## cbpA (Curved DNA-binding protein), Escherichia coli [P36659]

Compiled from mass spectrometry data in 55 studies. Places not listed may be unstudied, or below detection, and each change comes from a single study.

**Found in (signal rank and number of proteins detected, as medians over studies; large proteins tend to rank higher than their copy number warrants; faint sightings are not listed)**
- cultured cells (Escherichia coli with Eggerthella lenta)  rank 350 of 1300 (1 study)
- cultured cells (Escherichia coli with Escherichia phage hildybeyeler)  rank 480 of 2400 (1 study)
- biofilm  rank 480 of 2100 (2 studies, 290 to 680)
- cultured cells  rank 720 of 1900 (43 studies, middle half 310 to 1000)
- adhered cells  rank 560 of 1000 (1 study)
- cultured cells (Escherichia coli with Escherichia virus T7)  rank 1000 of 2700 (1 study)

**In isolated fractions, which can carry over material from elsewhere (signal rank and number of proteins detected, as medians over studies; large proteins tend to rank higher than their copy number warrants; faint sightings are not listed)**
- cultured cells, soluble high molecular weight fraction  rank 490 of 1800 (1 study)
- cultured cells, membrane vesicles, gradient fraction 11  rank 560 of 1900 (1 study)

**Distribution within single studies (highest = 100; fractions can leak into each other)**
- fractions of cultured cells: membrane vesicles, gradient fraction 2 100, membrane vesicles, gradient fraction 11 84, membrane vesicles, gradient fraction 10 70, membrane vesicles 69, down to membrane vesicles, gradient fraction 4 40

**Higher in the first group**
- early stationary phase vs exponential phase [Escherichia coli K-12 DH5α cells grown in M9LB medium]: 2.8× (n=3)
- early stationary phase vs exponential phase [OOPS interphase (protein-RNA adducts) from UV-cross-linked Escherichia coli K-12 DH5α cells grown in M9LB medium]: 2× (n=3)
- argR deletion vs wild type, both in glucose plus casamino acids [Escherichia coli BW25113 cells grown in M9 minimal medium]: 1.9× (n=3)
- evolved clones after 18 rounds of adaptive evolution vs starting unevolved strain [engineered fermentation-deficient Escherichia coli CM15 strain expressing the rBOX fatty-alcohol pathway, grown on glucose in M9 medium]: 2.6× (n=3)
- 0.5 mM IPTG vs no IPTG, phaB plasmid [engineered E. coli strain MX203 cultures]: 2.4× (n=3)
- EPEC-1 TirAA infection (2 h) vs uninfected [human SNU-C5 colorectal cancer cells]: 30× (n=2)

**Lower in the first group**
- editing-deficient IleRS vs wild-type IleRS, both with clpB deletion and valine added [Escherichia coli K-12 cells]: 1.6× (n=4)
- 90 min outgrowth vs stationary phase (0 min) [Escherichia coli K-12 cells growing in LB]: 3.6× (n=2)
- hfq deletion vs wild type [Escherichia coli K-12 MG1655 cells grown in Gutnick minimal medium and nitrogen-starved for 24 h]: 2× (n=3)
- nitroxoline-resistant mutant M7 vs wild type [Escherichia coli ATCC 25922 grown to early stationary phase in Mueller-Hinton broth]: 1.5× (n=4)
- tusA deletion vs wild type [Escherichia coli BW25113 cells grown anaerobically in LB with nitrate]: 2.5× (n=3)
- mnmA deletion vs wild type [Escherichia coli BW25113 cells grown anaerobically in LB with nitrate]: 4.6× (n=3)
- 0.95 mM glyphosate from start (chronic) vs vehicle control [Escherichia coli K-12 MG1655 cultures in minimal medium]: 1.9× (n=3)
- corramycin (0.125x MIC) vs DMSO [Escherichia coli ATCC 25922 cells grown in LB to early stationary phase]: 1.7× (n=4)
- K4M* strain vs K4e parental strain, during mevalonate production [engineered formatotrophic Escherichia coli K4 strains carrying the mevalonate pathway plasmid]: 2.6× (n=4)
- evolved K4Me1 vs K4e parental strain, during mevalonate production [engineered formatotrophic Escherichia coli K4 strains carrying the mevalonate pathway plasmid]: 8.2× (n=4)
- evolved K4Me2 vs K4e parental strain, during mevalonate production [engineered formatotrophic Escherichia coli K4 strains carrying the mevalonate pathway plasmid]: 19× (n=4)
- K4M* strain vs K4e parental strain [engineered formatotrophic Escherichia coli K4 strains]: 2.4× (n=3); this study has 2 more such comparisons

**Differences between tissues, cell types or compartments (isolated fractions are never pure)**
- Tris/Triton X-100-soluble fraction vs Tris-soluble fraction [Escherichia coli K-12 MG1655 cells grown in LB to early stationary phase]: quantified only in Tris-soluble (n=3)
- outer membrane vesicles vs parent whole bacteria [Escherichia coli cultured cells]: 4.5× higher (n=3)